Glycoside hydrolase family 31 (Amuc_1008), Akkermansia muciniphila

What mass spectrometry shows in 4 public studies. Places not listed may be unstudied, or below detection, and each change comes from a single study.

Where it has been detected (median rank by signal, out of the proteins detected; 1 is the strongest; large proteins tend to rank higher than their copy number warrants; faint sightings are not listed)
cultured cells: #170 of 1100 (2 studies, 56 to 280)
feces (Mus musculus with Bacteroides caecimuris with Akkermansia muciniphila): #1500 of 3900 (1 study)

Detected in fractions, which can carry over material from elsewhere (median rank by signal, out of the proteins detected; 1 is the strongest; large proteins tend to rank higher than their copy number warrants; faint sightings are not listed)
cultured cells, extracellular vesicles: #220 of 1200 (1 study)

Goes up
feces of gnotobiotic mice colonized with Bacteroides caecimuris | added Akkermansia muciniphila vs Bacteroides caecimuris alone, in control mice | quantified only in wild type, +Akkermansia (n=6)

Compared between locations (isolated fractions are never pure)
secreted fractions of Akkermansia muciniphila culture medium | extracellular vesicles vs EV-free supernatant | 3.4x higher (n=3)